== Uncharacterized PPE family protein PPE20 (PPE20) in Mycobacterium tuberculosis [P9WI23] ==

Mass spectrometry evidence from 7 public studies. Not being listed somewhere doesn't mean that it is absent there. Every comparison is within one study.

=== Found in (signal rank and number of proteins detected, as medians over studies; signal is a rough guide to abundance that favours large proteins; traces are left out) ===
* cultured cells: #680 of 2500 (5 studies, 480 to 1700)

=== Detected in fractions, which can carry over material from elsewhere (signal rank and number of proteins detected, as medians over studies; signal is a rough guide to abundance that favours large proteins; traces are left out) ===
* cultured cells, culture medium: #86 of 730 (1 study)

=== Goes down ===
* acid stress pH 4.5 vs pH 6.5 — cell lysate of Mycobacterium tuberculosis clinical isolate S169 cultures — 4.5-fold (n=3)
* acid stress pH 4.5 vs pH 6.5 — culture filtrate of Mycobacterium tuberculosis clinical isolate S169 cultures — 2.2-fold (n=3)